Mt-atp6 ATP synthase F(0) complex subunit a in Rattus norvegicus

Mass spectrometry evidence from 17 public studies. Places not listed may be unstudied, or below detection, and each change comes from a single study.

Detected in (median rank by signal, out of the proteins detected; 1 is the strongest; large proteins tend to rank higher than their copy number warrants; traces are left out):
* cultured neuronal cells [#1100 of 6300 (1 study)]
* heart left ventricle [#950 of 3100 (2 studies, 380 to 1500)]
* INS-1E cells [#2400 of 10000 (1 study)]
* neocortex [#1500 of 3300 (1 study)]
* left ventricle [#2200 of 5400 (1 study)]
* heart [#2200 of 4200 (3 studies, 610 to 4400)]
* medial amygdala [#2500 of 4500 (1 study)]
* kidney tubules [#3300 of 5900 (1 study)]
* submandibular gland [#2900 of 4700 (1 study)]
* left atrium [#3600 of 5600 (1 study)]
* right atrium [#3700 of 5700 (1 study)]
* spinal cord [#3700 of 5500 (2 studies, 3200 to 4200)]
* right ventricle [#3700 of 5300 (1 study)]
* hippocampus [#3800 of 5600 (3 studies, 1600 to 4100)]
* glomerulus [#4200 of 6200 (1 study)]
* neurointermediate lobe of pituitary [#4400 of 6800 (1 study)]

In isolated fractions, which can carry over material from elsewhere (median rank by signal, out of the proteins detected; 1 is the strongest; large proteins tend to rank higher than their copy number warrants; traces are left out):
* INS-1E cells, membranes [#840 of 9300 (1 study)]

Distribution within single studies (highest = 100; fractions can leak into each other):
* fractions of INS-1E cells: membranes 100, whole 25, nucleus 12

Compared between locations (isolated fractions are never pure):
* Rattus norvegicus INS-1E cells; membrane fraction vs total lysate: 3× higher (n=3)
* heart tissue of rats; left atrium vs left ventricle: 4.4× lower (n=3)